## Bos taurus HGNC Symbol (SPTB)

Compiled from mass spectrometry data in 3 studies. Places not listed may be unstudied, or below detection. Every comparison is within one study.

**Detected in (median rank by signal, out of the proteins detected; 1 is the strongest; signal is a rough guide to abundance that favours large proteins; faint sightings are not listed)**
• peripheral blood lymphocytes [#170 of 1900 (1 study)]
• skeletal muscle [#390 of 940 (1 study)]

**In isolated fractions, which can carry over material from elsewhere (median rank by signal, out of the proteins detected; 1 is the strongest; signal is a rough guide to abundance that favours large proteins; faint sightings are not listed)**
• heart, mitochondria [#880 of 3500 (1 study)]